== Chlorocebus sabaeus CELF1 – CUGBP Elav-like family member 1 [A0A0D9R0F6] ==

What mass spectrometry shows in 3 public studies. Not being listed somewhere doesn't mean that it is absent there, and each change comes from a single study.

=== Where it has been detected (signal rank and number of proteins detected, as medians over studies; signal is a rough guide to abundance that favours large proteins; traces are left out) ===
• COS-7 cells  #1600 of 7900 (1 study)
• Vero E6 cells (Chlorocebus sabaeus with Severe acute respiratory syndrome coronavirus 2)  #2400 of 5300 (2 studies, 1900 to 2900)
• Vero E6 cells  #3400 of 6100 (1 study)